## Proteins in conditioned medium from human MHCC97L hepatocellular carcinoma cells (empty-vector control) (rows 1–183 of 1098)

MHCC97L is a human hepatocellular carcinoma cell line. These cells carried an empty expression vector, and the medium they had conditioned was collected, concentrated and depleted of albumin before digestion and label-free LC-MS/MS. The list shows which proteins these tumour cells release into their surroundings.

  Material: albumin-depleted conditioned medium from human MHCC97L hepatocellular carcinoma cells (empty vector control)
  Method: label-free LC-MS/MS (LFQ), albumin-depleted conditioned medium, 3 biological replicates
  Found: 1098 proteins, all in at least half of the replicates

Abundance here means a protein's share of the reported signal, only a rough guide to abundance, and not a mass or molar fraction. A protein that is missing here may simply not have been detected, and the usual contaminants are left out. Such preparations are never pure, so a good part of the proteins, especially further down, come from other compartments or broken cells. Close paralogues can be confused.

{"rank": 1, "gene name": "SPP1", "name": "Osteopontin", "share (%)": 10, "known location": "secreted"}
{"rank": 2, "gene name": "AKR1B10", "name": "Aldo-keto reductase family 1 member B10", "share (%)": 8.1, "known location": "lysosome and secreted"}
{"rank": 3, "gene name": "CTSD", "name": "Cathepsin D", "share (%)": 3.3, "known location": "lysosome and melanosome"}
{"rank": 4, "gene name": "ENO1", "name": "Alpha-enolase", "share (%)": 3.3, "known location": "cytoplasm and cell membrane"}
{"rank": 5, "gene name": "YWHAZ", "name": "14-3-3 protein zeta/delta", "share (%)": 2.4, "known location": "cytoplasm and melanosome"}
{"rank": 6, "gene name": "GPI", "name": "Glucose-6-phosphate isomerase", "share (%)": 2.2, "known location": "cytoplasm and secreted"}
{"rank": 7, "gene name": "PGK1", "name": "Phosphoglycerate kinase 1", "share (%)": 1.7, "known location": "cytoplasm and cytosol"}
{"rank": 8, "gene name": "TXN", "name": "Thioredoxin", "share (%)": 1.7, "known location": "nucleus and cytoplasm"}
{"rank": 9, "gene name": "YWHAE", "name": "14-3-3 protein epsilon", "share (%)": 1.7, "known location": "nucleus and cytoplasm"}
{"rank": 10, "gene name": "TKT", "name": "Transketolase", "share (%)": 1.7, "known location": ""}
{"rank": 11, "gene name": "CP", "name": "Ceruloplasmin", "share (%)": 1.5, "known location": "secreted"}
{"rank": 12, "gene name": "TALDO1", "name": "Transaldolase", "share (%)": 1.5, "known location": "nucleus and cytoplasm"}
{"rank": 13, "gene name": "AKR1B1", "name": "Aldo-keto reductase family 1 member B1", "share (%)": 1.5, "known location": "cytoplasm"}
{"rank": 14, "gene name": "TPI1", "name": "Triosephosphate isomerase", "share (%)": 1.4, "known location": "cytoplasm"}
{"rank": 15, "gene name": "ALDH1A1", "name": "Aldehyde dehydrogenase 1A1", "share (%)": 1.3, "known location": "cytoplasm and cytosol"}
{"rank": 16, "gene name": "PGAM1", "name": "Phosphoglycerate mutase 1", "share (%)": 1.2, "known location": ""}
{"rank": 17, "gene name": "CALM3/CALM2/CALM1", "name": "Calmodulin-3", "share (%)": 1.2, "known location": "cytoplasm and cytoskeleton"}
{"rank": 18, "gene name": "LGALS3BP", "name": "Galectin-3-binding protein", "share (%)": 1.2, "known location": "secreted and extracellular space"}
{"rank": 19, "gene name": "AKR1A1", "name": "Aldo-keto reductase family 1 member A1", "share (%)": 1.1, "known location": "cytoplasm and cytosol"}
{"rank": 20, "gene name": "TMSB4X", "name": "Thymosin beta-4", "share (%)": 1, "known location": "cytoplasm and cytoskeleton"}
{"rank": 21, "gene name": "S100A4", "name": "Protein S100-A4", "share (%)": 0.97, "known location": "secreted and nucleus"}
{"rank": 22, "gene name": "HSPA8", "name": "Heat shock cognate 71 kDa protein", "share (%)": 0.87, "known location": "cytoplasm and melanosome"}
{"rank": 23, "gene name": "ACTN4", "name": "Alpha-actinin-4", "share (%)": 0.83, "known location": "nucleus and cytoplasm"}
{"rank": 24, "gene name": "CTSL", "name": "Procathepsin L", "share (%)": 0.73, "known location": "lysosome and apical cell membrane"}
{"rank": 25, "gene name": "PGD", "name": "6-phosphogluconate dehydrogenase, decarboxylating", "share (%)": 0.73, "known location": "cytoplasm"}
{"rank": 26, "gene name": "PRDX1", "name": "Peroxiredoxin-1", "share (%)": 0.71, "known location": "cytoplasm and melanosome"}
{"rank": 27, "gene name": "PSAP", "name": "Prosaposin", "share (%)": 0.68, "known location": "lysosome and secreted"}
{"rank": 28, "gene name": "CES1", "name": "Liver carboxylesterase 1", "share (%)": 0.65, "known location": "endoplasmic reticulum and cytoplasm"}
{"rank": 29, "gene name": "NAMPT", "name": "Nicotinamide phosphoribosyltransferase", "share (%)": 0.63, "known location": "nucleus and cytoplasm"}
{"rank": 30, "gene name": "ANXA2/ANXA2P2", "name": "Annexin A2", "share (%)": 0.63, "known location": "secreted and extracellular space"}
{"rank": 31, "gene name": "CFL1", "name": "Cofilin-1", "share (%)": 0.63, "known location": "nucleus and cytoplasm"}
{"rank": 32, "gene name": "PFN1", "name": "Profilin-1", "share (%)": 0.56, "known location": "cytoplasm and cytoskeleton"}
{"rank": 33, "gene name": "NRCAM", "name": "Neuronal cell adhesion molecule", "share (%)": 0.55, "known location": "cell membrane and cell projection"}
{"rank": 34, "gene name": "AKR1C1", "name": "Aldo-keto reductase family 1 member C1", "share (%)": 0.53, "known location": "cytoplasm and cytosol"}
{"rank": 35, "gene name": "DBI", "name": "Acyl-CoA-binding protein", "share (%)": 0.53, "known location": "endoplasmic reticulum and Golgi"}
{"rank": 36, "gene name": "ACTG1/ACTB", "name": "Actin, cytoplasmic 2", "share (%)": 0.52, "known location": "cytoplasm and cytoskeleton"}
{"rank": 37, "gene name": "RPS27A/UBA52/UBB/…", "name": "Ubiquitin-ribosomal protein eS31 fusion protein", "share (%)": 0.51, "known location": "cytoplasm and nucleus"}
{"rank": 38, "gene name": "GAPDH", "name": "Glyceraldehyde-3-phosphate dehydrogenase", "share (%)": 0.51, "known location": "cytoplasm and cytosol"}
{"rank": 39, "gene name": "GSTP1", "name": "Glutathione S-transferase P", "share (%)": 0.49, "known location": "cytoplasm and mitochondrion"}
{"rank": 40, "gene name": "NUCB1", "name": "Nucleobindin-1", "share (%)": 0.44, "known location": "Golgi and cytoplasm"}
{"rank": 41, "gene name": "ALDOA", "name": "Fructose-bisphosphate aldolase A", "share (%)": 0.4, "known location": "cytoplasm and myofibril"}
{"rank": 42, "gene name": "CLU", "name": "Clusterin", "share (%)": 0.39, "known location": "secreted and cytoplasm"}
{"rank": 43, "gene name": "YWHAG", "name": "14-3-3 protein gamma", "share (%)": 0.39, "known location": "cytoplasm and cytosol"}
{"rank": 44, "gene name": "PCNA", "name": "Proliferating cell nuclear antigen", "share (%)": 0.39, "known location": "nucleus"}
{"rank": 45, "gene name": "PPIA", "name": "Peptidyl-prolyl cis-trans isomerase A", "share (%)": 0.35, "known location": "cytoplasm and secreted"}
{"rank": 46, "gene name": "CA12", "name": "Carbonic anhydrase 12", "share (%)": 0.35, "known location": "membrane and cell membrane"}
{"rank": 47, "gene name": "SH3BGRL3", "name": "SH3 domain-binding glutamic acid-rich-like protein 3", "share (%)": 0.35, "known location": "cytoplasm and cytosol"}
{"rank": 48, "gene name": "MIF", "name": "Macrophage migration inhibitory factor", "share (%)": 0.34, "known location": "secreted and cytoplasm"}
{"rank": 49, "gene name": "KRT8", "name": "Keratin, type II cytoskeletal 8", "share (%)": 0.34, "known location": "cytoplasm and nucleus"}
{"rank": 50, "gene name": "H2AC14/H2AC12/H2AJ/…", "name": "Histone H2A type 1-J", "share (%)": 0.33, "known location": "nucleus and chromosome"}
{"rank": 51, "gene name": "YWHAB", "name": "14-3-3 protein beta/alpha", "share (%)": 0.33, "known location": "cytoplasm and melanosome"}
{"rank": 52, "gene name": "AHCY", "name": "Adenosylhomocysteinase", "share (%)": 0.33, "known location": "cytoplasm and melanosome"}
{"rank": 53, "gene name": "ALCAM", "name": "CD166 antigen", "share (%)": 0.33, "known location": "cell membrane and cell projection"}
{"rank": 54, "gene name": "SET", "name": "Protein SET", "share (%)": 0.32, "known location": "cytoplasm and cytosol"}
{"rank": 55, "gene name": "P4HB", "name": "Protein disulfide-isomerase", "share (%)": 0.32, "known location": "endoplasmic reticulum and melanosome"}
{"rank": 56, "gene name": "DAG1", "name": "Dystroglycan 1", "share (%)": 0.31, "known location": "secreted and extracellular space"}
{"rank": 57, "gene name": "HSP90AB1", "name": "Heat shock protein HSP 90-beta", "share (%)": 0.31, "known location": "cytoplasm and melanosome"}
{"rank": 58, "gene name": "CSTB", "name": "Cystatin-B", "share (%)": 0.3, "known location": "cytoplasm and nucleus"}
{"rank": 59, "gene name": "CTSC", "name": "Dipeptidyl peptidase 1", "share (%)": 0.29, "known location": "lysosome"}
{"rank": 60, "gene name": "PSMA1", "name": "Proteasome subunit alpha type-1", "share (%)": 0.27, "known location": "cytoplasm and nucleus"}
{"rank": 61, "gene name": "ANP32A", "name": "Acidic leucine-rich nuclear phosphoprotein 32 family member A", "share (%)": 0.27, "known location": "nucleus and cytoplasm"}
{"rank": 62, "gene name": "ALDOC", "name": "Fructose-bisphosphate aldolase C", "share (%)": 0.26, "known location": ""}
{"rank": 63, "gene name": "SOD1", "name": "Superoxide dismutase [Cu-Zn]", "share (%)": 0.26, "known location": "cytoplasm and nucleus"}
{"rank": 64, "gene name": "CALR", "name": "Calreticulin", "share (%)": 0.24, "known location": "endoplasmic reticulum and cytoplasm"}
{"rank": 65, "gene name": "SERPINB1", "name": "Leukocyte elastase inhibitor", "share (%)": 0.24, "known location": "secreted and cytoplasm"}
{"rank": 66, "gene name": "CLIC1", "name": "Chloride intracellular channel protein 1", "share (%)": 0.24, "known location": "nucleus and cytoplasm"}
{"rank": 67, "gene name": "YWHAQ", "name": "14-3-3 protein theta", "share (%)": 0.23, "known location": "cytoplasm"}
{"rank": 68, "gene name": "LUM", "name": "Lumican", "share (%)": 0.23, "known location": "secreted and extracellular space"}
{"rank": 69, "gene name": "UCHL1", "name": "Ubiquitin carboxyl-terminal hydrolase isozyme L1", "share (%)": 0.23, "known location": "cytoplasm and endoplasmic reticulum"}
{"rank": 70, "gene name": "HSPA1A/HSPA1B", "name": "Heat shock 70 kDa protein 1A", "share (%)": 0.23, "known location": "cytoplasm and nucleus"}
{"rank": 71, "gene name": "KYNU", "name": "Kynureninase", "share (%)": 0.22, "known location": "cytoplasm and cytosol"}
{"rank": 72, "gene name": "GSR", "name": "Glutathione reductase, mitochondrial", "share (%)": 0.22, "known location": "mitochondrion and cytoplasm"}
{"rank": 73, "gene name": "PLS3", "name": "Plastin-3", "share (%)": 0.22, "known location": "cytoplasm"}
{"rank": 74, "gene name": "CD44", "name": "CD44 antigen", "share (%)": 0.21, "known location": "cell membrane and cell projection"}
{"rank": 75, "gene name": "PSMA7", "name": "Proteasome subunit alpha type-7", "share (%)": 0.21, "known location": "cytoplasm and nucleus"}
{"rank": 76, "gene name": "EIF6", "name": "Eukaryotic translation initiation factor 6", "share (%)": 0.21, "known location": "cytoplasm and nucleus"}
{"rank": 77, "gene name": "PSMB3", "name": "Proteasome subunit beta type-3", "share (%)": 0.2, "known location": "cytoplasm and nucleus"}
{"rank": 78, "gene name": "FKBP1A", "name": "Peptidyl-prolyl cis-trans isomerase FKBP1A", "share (%)": 0.2, "known location": "cytoplasm and cytosol"}
{"rank": 79, "gene name": "HSPA4", "name": "Heat shock 70 kDa protein 4", "share (%)": 0.19, "known location": "cytoplasm"}
{"rank": 80, "gene name": "GOT1", "name": "Aspartate aminotransferase, cytoplasmic", "share (%)": 0.19, "known location": "cytoplasm"}
{"rank": 81, "gene name": "PSMA5", "name": "Proteasome subunit alpha type-5", "share (%)": 0.19, "known location": "cytoplasm and nucleus"}
{"rank": 82, "gene name": "LCN2", "name": "Neutrophil gelatinase-associated lipocalin", "share (%)": 0.19, "known location": "secreted and cytoplasmic granule lumen"}
{"rank": 83, "gene name": "CBR1", "name": "Carbonyl reductase [NADPH] 1", "share (%)": 0.19, "known location": "cytoplasm"}
{"rank": 84, "gene name": "ANXA10", "name": "Annexin A10", "share (%)": 0.18, "known location": ""}
{"rank": 85, "gene name": "PSMA6", "name": "Proteasome subunit alpha type-6", "share (%)": 0.18, "known location": "cytoplasm and nucleus"}
{"rank": 86, "gene name": "GOLM1", "name": "Golgi membrane protein 1", "share (%)": 0.17, "known location": "Golgi"}
{"rank": 87, "gene name": "FUCA2", "name": "Plasma alpha-L-fucosidase", "share (%)": 0.17, "known location": "secreted"}
{"rank": 88, "gene name": "SDC1", "name": "Syndecan-1", "share (%)": 0.17, "known location": "membrane and secreted"}
{"rank": 89, "gene name": "CPVL", "name": "Probable serine carboxypeptidase CPVL", "share (%)": 0.17, "known location": ""}
{"rank": 90, "gene name": "FDPS", "name": "Farnesyl pyrophosphate synthase", "share (%)": 0.16, "known location": "cytoplasm"}
{"rank": 91, "gene name": "FN1", "name": "Fibronectin", "share (%)": 0.16, "known location": "secreted and extracellular space"}
{"rank": 92, "gene name": "PNP", "name": "Purine nucleoside phosphorylase", "share (%)": 0.16, "known location": "cytoplasm"}
{"rank": 93, "gene name": "H4C1", "name": "Histone H4", "share (%)": 0.16, "known location": "nucleus and chromosome"}
{"rank": 94, "gene name": "GGH", "name": "Gamma-glutamyl hydrolase", "share (%)": 0.16, "known location": "secreted and extracellular space"}
{"rank": 95, "gene name": "H2BC13/H2BC14/H2BC15/…", "name": "Histone H2B type 1-L", "share (%)": 0.16, "known location": "nucleus and chromosome"}
{"rank": 96, "gene name": "PTGR1", "name": "Prostaglandin reductase 1", "share (%)": 0.16, "known location": "cytoplasm"}
{"rank": 97, "gene name": "MET", "name": "Hepatocyte growth factor receptor", "share (%)": 0.16, "known location": "membrane and secreted"}
{"rank": 98, "gene name": "S100A11", "name": "Protein S100-A11", "share (%)": 0.15, "known location": "cytoplasm and nucleus"}
{"rank": 99, "gene name": "PROCR", "name": "Endothelial protein C receptor", "share (%)": 0.15, "known location": "membrane"}
{"rank": 100, "gene name": "ACTN1", "name": "Alpha-actinin-1", "share (%)": 0.15, "known location": "cytoplasm and cytoskeleton"}
{"rank": 101, "gene name": "PSMA2", "name": "Proteasome subunit alpha type-2", "share (%)": 0.15, "known location": "cytoplasm and nucleus"}
{"rank": 102, "gene name": "NPC2", "name": "NPC intracellular cholesterol transporter 2", "share (%)": 0.15, "known location": "secreted and endoplasmic reticulum"}
{"rank": 103, "gene name": "S100A10", "name": "Protein S100-A10", "share (%)": 0.15, "known location": ""}
{"rank": 104, "gene name": "LTA4H", "name": "Leukotriene A-4 hydrolase", "share (%)": 0.15, "known location": "cytoplasm"}
{"rank": 105, "gene name": "RPLP1", "name": "Large ribosomal subunit protein P1", "share (%)": 0.14, "known location": ""}
{"rank": 106, "gene name": "PLEC", "name": "Plectin", "share (%)": 0.14, "known location": "cytoplasm and cytoskeleton"}
{"rank": 107, "gene name": "CSE1L", "name": "Exportin-2", "share (%)": 0.14, "known location": "cytoplasm and nucleus"}
{"rank": 108, "gene name": "AGR2", "name": "Anterior gradient protein 2 homolog", "share (%)": 0.14, "known location": "secreted and endoplasmic reticulum"}
{"rank": 109, "gene name": "S100P", "name": "Protein S100-P", "share (%)": 0.14, "known location": "nucleus and cytoplasm"}
{"rank": 110, "gene name": "PARK7", "name": "Parkinson disease protein 7", "share (%)": 0.14, "known location": "cell membrane and cytoplasm"}
{"rank": 111, "gene name": "PSMB4", "name": "Proteasome subunit beta type-4", "share (%)": 0.14, "known location": "cytoplasm and nucleus"}
{"rank": 112, "gene name": "RNH1", "name": "Ribonuclease inhibitor", "share (%)": 0.14, "known location": "cytoplasm and nucleus"}
{"rank": 113, "gene name": "CNDP2", "name": "Cytosolic non-specific dipeptidase", "share (%)": 0.14, "known location": "cytoplasm"}
{"rank": 114, "gene name": "CD109", "name": "CD109 antigen", "share (%)": 0.14, "known location": "cell membrane"}
{"rank": 115, "gene name": "LGMN", "name": "Legumain", "share (%)": 0.14, "known location": "lysosome"}
{"rank": 116, "gene name": "AKR1C3", "name": "Aldo-keto reductase family 1 member C3", "share (%)": 0.13, "known location": "cytoplasm"}
{"rank": 117, "gene name": "CTSZ", "name": "Cathepsin Z", "share (%)": 0.13, "known location": "lysosome"}
{"rank": 118, "gene name": "PSMB1", "name": "Proteasome subunit beta type-1", "share (%)": 0.13, "known location": "cytoplasm and nucleus"}
{"rank": 119, "gene name": "ATP6AP1", "name": "V-type proton ATPase subunit S1", "share (%)": 0.13, "known location": "endoplasmic reticulum and cytoplasmic vesicle"}
{"rank": 120, "gene name": "ANXA1", "name": "Annexin A1", "share (%)": 0.13, "known location": "nucleus and cytoplasm"}
{"rank": 121, "gene name": "HEXA", "name": "Beta-hexosaminidase subunit alpha", "share (%)": 0.12, "known location": "lysosome"}
{"rank": 122, "gene name": "FUCA1", "name": "Tissue alpha-L-fucosidase", "share (%)": 0.12, "known location": "lysosome"}
{"rank": 123, "gene name": "TWSG1", "name": "Twisted gastrulation protein homolog 1", "share (%)": 0.12, "known location": "secreted"}
{"rank": 124, "gene name": "GLOD4", "name": "Glyoxalase domain-containing protein 4", "share (%)": 0.12, "known location": "mitochondrion"}
{"rank": 125, "gene name": "KRT18", "name": "Keratin, type I cytoskeletal 18", "share (%)": 0.12, "known location": "nucleus and cytoplasm"}
{"rank": 126, "gene name": "RTN4", "name": "Reticulon-4", "share (%)": 0.12, "known location": "endoplasmic reticulum and cell membrane"}
{"rank": 127, "gene name": "GPC1", "name": "Glypican-1", "share (%)": 0.12, "known location": "cell membrane and endosome"}
{"rank": 128, "gene name": "GNS", "name": "N-acetylglucosamine-6-sulfatase", "share (%)": 0.12, "known location": "lysosome"}
{"rank": 129, "gene name": "FLNA", "name": "Filamin-A", "share (%)": 0.12, "known location": "cytoplasm and cell cortex"}
{"rank": 130, "gene name": "CAST", "name": "Calpastatin", "share (%)": 0.11, "known location": ""}
{"rank": 131, "gene name": "HPRT1", "name": "Hypoxanthine-guanine phosphoribosyltransferase", "share (%)": 0.11, "known location": "cytoplasm"}
{"rank": 132, "gene name": "HSPA5", "name": "Endoplasmic reticulum chaperone BiP", "share (%)": 0.11, "known location": "endoplasmic reticulum and melanosome"}
{"rank": 133, "gene name": "CSF1", "name": "Macrophage colony-stimulating factor 1", "share (%)": 0.11, "known location": "cell membrane and secreted"}
{"rank": 134, "gene name": "WDR1", "name": "WD repeat-containing protein 1", "share (%)": 0.11, "known location": "cytoplasm and cytoskeleton"}
{"rank": 135, "gene name": "PRAP1", "name": "Proline-rich acidic protein 1", "share (%)": 0.11, "known location": "secreted and endoplasmic reticulum"}
{"rank": 136, "gene name": "PSMA4", "name": "Proteasome subunit alpha type-4", "share (%)": 0.11, "known location": "cytoplasm and nucleus"}
{"rank": 137, "gene name": "CTSB", "name": "Cathepsin B", "share (%)": 0.11, "known location": "lysosome and melanosome"}
{"rank": 138, "gene name": "EEF1B2", "name": "Elongation factor 1-beta", "share (%)": 0.11, "known location": ""}
{"rank": 139, "gene name": "CYRIB", "name": "CYFIP-related Rac1 interactor B", "share (%)": 0.11, "known location": "membrane and mitochondrion"}
{"rank": 140, "gene name": "YWHAH", "name": "14-3-3 protein eta", "share (%)": 0.11, "known location": ""}
{"rank": 141, "gene name": "ARHGDIA", "name": "Rho GDP-dissociation inhibitor 1", "share (%)": 0.11, "known location": "cytoplasm"}
{"rank": 142, "gene name": "ME1", "name": "NADP-dependent malic enzyme", "share (%)": 0.1, "known location": "cytoplasm"}
{"rank": 143, "gene name": "TXNRD1", "name": "Thioredoxin reductase 1, cytoplasmic", "share (%)": 0.1, "known location": "cytoplasm and nucleus"}
{"rank": 144, "gene name": "PGLS", "name": "6-phosphogluconolactonase", "share (%)": 0.1, "known location": "cytoplasm"}
{"rank": 145, "gene name": "TXNDC17", "name": "Thioredoxin domain-containing protein 17", "share (%)": 0.1, "known location": "cytoplasm"}
{"rank": 146, "gene name": "ADH1C/ADH1A", "name": "Alcohol dehydrogenase 1C", "share (%)": 0.1, "known location": "cytoplasm"}
{"rank": 147, "gene name": "ADAM9", "name": "Disintegrin and metalloproteinase domain-containing protein 9", "share (%)": 0.1, "known location": "cell membrane and secreted"}
{"rank": 148, "gene name": "UGP2", "name": "UTP--glucose-1-phosphate uridylyltransferase", "share (%)": 0.1, "known location": "cytoplasm"}
{"rank": 149, "gene name": "PEBP1", "name": "Phosphatidylethanolamine-binding protein 1", "share (%)": 0.1, "known location": "cytoplasm"}
{"rank": 150, "gene name": "SLC3A2", "name": "Amino acid transporter heavy chain SLC3A2", "share (%)": 0.1, "known location": "apical cell membrane and cell membrane"}
{"rank": 151, "gene name": "DPP3", "name": "Dipeptidyl peptidase 3", "share (%)": 0.1, "known location": "cytoplasm and cytosol"}
{"rank": 152, "gene name": "EEF1A1P5/EEF1A1", "name": "Putative elongation factor 1-alpha-like 3", "share (%)": 0.099, "known location": "cytoplasm"}
{"rank": 153, "gene name": "GDI2", "name": "Rab GDP dissociation inhibitor beta", "share (%)": 0.099, "known location": "cytoplasm and membrane"}
{"rank": 154, "gene name": "ADSS2", "name": "Adenylosuccinate synthetase isozyme 2", "share (%)": 0.099, "known location": "cytoplasm and mitochondrion"}
{"rank": 155, "gene name": "CDH2", "name": "Cadherin-2", "share (%)": 0.098, "known location": "cell membrane and sarcolemma"}
{"rank": 156, "gene name": "GSS", "name": "Glutathione synthetase", "share (%)": 0.097, "known location": ""}
{"rank": 157, "gene name": "KPNB1", "name": "Importin subunit beta-1", "share (%)": 0.096, "known location": "cytoplasm and nucleus"}
{"rank": 158, "gene name": "FLNB", "name": "Filamin-B", "share (%)": 0.096, "known location": "cytoplasm and cell cortex"}
{"rank": 159, "gene name": "GDA", "name": "Guanine deaminase", "share (%)": 0.095, "known location": ""}
{"rank": 160, "gene name": "VCP", "name": "Transitional endoplasmic reticulum ATPase", "share (%)": 0.094, "known location": "cytoplasm and cytosol"}
{"rank": 161, "gene name": "TAGLN2", "name": "Transgelin-2", "share (%)": 0.093, "known location": ""}
{"rank": 162, "gene name": "PSMB2", "name": "Proteasome subunit beta type-2", "share (%)": 0.092, "known location": "cytoplasm and nucleus"}
{"rank": 163, "gene name": "LMAN2", "name": "Vesicular integral-membrane protein VIP36", "share (%)": 0.09, "known location": "endoplasmic reticulum and Golgi"}
{"rank": 164, "gene name": "SPARCL1", "name": "SPARC-like protein 1", "share (%)": 0.089, "known location": "secreted and extracellular space"}
{"rank": 165, "gene name": "HSPB1", "name": "Heat shock protein beta-1", "share (%)": 0.089, "known location": "cytoplasm and nucleus"}
{"rank": 166, "gene name": "PGP", "name": "Glycerol-3-phosphate phosphatase", "share (%)": 0.089, "known location": ""}
{"rank": 167, "gene name": "EEF1D", "name": "Elongation factor 1-delta", "share (%)": 0.088, "known location": "nucleus"}
{"rank": 168, "gene name": "AZGP1", "name": "Zinc-alpha-2-glycoprotein", "share (%)": 0.086, "known location": "secreted"}
{"rank": 169, "gene name": "RBBP4", "name": "Histone-binding protein RBBP4", "share (%)": 0.086, "known location": "nucleus and chromosome"}
{"rank": 170, "gene name": "GSTA2/GSTA1/GSTA3/…", "name": "Glutathione S-transferase A2", "share (%)": 0.084, "known location": "cytoplasm"}
{"rank": 171, "gene name": "PKM", "name": "Pyruvate kinase PKM", "share (%)": 0.084, "known location": "cytoplasm and nucleus"}
{"rank": 172, "gene name": "COL6A1", "name": "Collagen alpha-1(VI) chain", "share (%)": 0.084, "known location": "secreted and extracellular space"}
{"rank": 173, "gene name": "PEPD", "name": "Xaa-Pro dipeptidase", "share (%)": 0.083, "known location": ""}
{"rank": 174, "gene name": "TPP1", "name": "Tripeptidyl-peptidase 1", "share (%)": 0.082, "known location": "lysosome and melanosome"}
{"rank": 175, "gene name": "MTPN", "name": "Myotrophin", "share (%)": 0.082, "known location": "cytoplasm and nucleus"}
{"rank": 176, "gene name": "S100A3", "name": "Protein S100-A3", "share (%)": 0.081, "known location": "cytoplasm"}
{"rank": 177, "gene name": "DKK3", "name": "Dickkopf-related protein 3", "share (%)": 0.08, "known location": "secreted"}
{"rank": 178, "gene name": "SLC1A5", "name": "Neutral amino acid transporter B(0)", "share (%)": 0.08, "known location": "cell membrane and melanosome"}
{"rank": 179, "gene name": "PSAT1", "name": "Phosphoserine aminotransferase", "share (%)": 0.078, "known location": ""}
{"rank": 180, "gene name": "CALB2", "name": "Calretinin", "share (%)": 0.077, "known location": "synapse and cell projection"}
{"rank": 181, "gene name": "FCGBP", "name": "IgGFc-binding protein", "share (%)": 0.076, "known location": "secreted"}
{"rank": 182, "gene name": "GALNS", "name": "N-acetylgalactosamine-6-sulfatase", "share (%)": 0.075, "known location": "lysosome"}
{"rank": 183, "gene name": "ANXA5", "name": "Annexin A5", "share (%)": 0.075, "known location": ""}

Osteopontin, a secreted glycoprotein linked to liver cancer spread, leads the list, followed by the aldo-keto reductase AKR1B10. Glycolytic enzymes, 14-3-3 proteins and other cytosolic proteins are also abundant; such proteins often reach conditioned medium through vesicles or from a few dying cells rather than by classical secretion. Lysosomal proteases such as cathepsins D and L, and prosaposin, are well represented too.